== PF3D7_1302700 (ATP-dependent RNA helicase DHR1, putative) in Plasmodium falciparum [Q8IET8] ==

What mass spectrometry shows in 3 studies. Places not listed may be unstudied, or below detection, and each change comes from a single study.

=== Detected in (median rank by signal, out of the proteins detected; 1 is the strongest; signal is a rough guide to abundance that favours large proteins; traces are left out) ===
• cultured cells  rank 1900 of 3800 (2 studies, 1400 to 2400)
• asexual blood stage (Plasmodium falciparum with Homo sapiens)  rank 3400 of 5900 (1 study)
• gametocytes  rank 2900 of 4300 (1 study)